# BT_1183 – Two-component system sensor histidine kinase/response regulator, hybrid (One component system) in Bacteroides thetaiotaomicron

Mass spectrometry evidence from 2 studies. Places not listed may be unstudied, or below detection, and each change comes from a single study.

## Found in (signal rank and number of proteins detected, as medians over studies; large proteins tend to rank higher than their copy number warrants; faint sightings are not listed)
- cultured cells — #1300 of 2200 (1 study)

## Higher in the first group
- egg-white protein vs glucose as sole carbon source, in Bacteroides thetaiotaomicron VPI-5482 cultures in minimal medium: 3-fold (n=3)
- mucin vs glucose as sole carbon source, in Bacteroides thetaiotaomicron VPI-5482 cultures in minimal medium: 4.2-fold (n=3)
- rokA (glucokinase) deletion vs wild type, in whole cells of Bacteroides thetaiotaomicron VPI-5482: 2.5-fold (n=5)
- rokA deletion in ppGpp0 background vs ppGpp0 alone, in whole cells of Bacteroides thetaiotaomicron VPI-5482: 2-fold (n=6)